Title: Lycopene epsilon cyclase, chloroplastic (LUT2) in Arabidopsis thaliana

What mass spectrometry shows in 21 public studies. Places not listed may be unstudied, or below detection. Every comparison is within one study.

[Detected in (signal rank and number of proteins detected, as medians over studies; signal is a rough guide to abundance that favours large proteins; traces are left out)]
  seedling  no. 2400 of 4900 (9 studies, middle half 2100 to 3500)
  leaf epidermis (Arabidopsis thaliana with Fusarium graminearum)  no. 2100 of 3600 (1 study)
  shoot  no. 2500 of 4400 (5 studies, 520 to 4300)
  leaf  no. 2200 of 3200 (3 studies, 2000 to 2900)
  whole plant  no. 4700 of 7300 (2 studies, 2800 to 6600)

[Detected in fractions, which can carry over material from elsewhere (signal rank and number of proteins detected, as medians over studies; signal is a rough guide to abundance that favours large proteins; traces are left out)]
  shoot, thylakoids  no. 410 of 2600 (1 study)

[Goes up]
  seedlings of Arabidopsis thaliana Col-0 | clpc1 mutant vs wild type | 2× (n=3)
  whole seedlings of Arabidopsis thaliana Col-0 grown 3 days in the dark | 24 h white light vs 0 h (etiolated) | 5.1× (n=3)
  whole seedlings of Arabidopsis thaliana Col-0 grown 3 days in the dark | 72 h white light vs 0 h (etiolated) | 12× (n=3)
  whole seedlings of Arabidopsis thaliana Col-0 grown 3 days in the dark | 96 h white light vs 0 h (etiolated) | 15× (n=3)

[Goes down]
  leaves of 28-day-old Arabidopsis thaliana plants | pNHP2 line vs wild type | 2.5× (n=3)
  seedlings of Arabidopsis thaliana Col-0 | 150 mM NaCl for 2 days vs untreated, in Col-0 | 5.5× (n=3)
  seedlings of Arabidopsis thaliana bes1-D mutant | 150 mM NaCl for 2 days vs untreated, in bes1-D | 5.3× (n=3)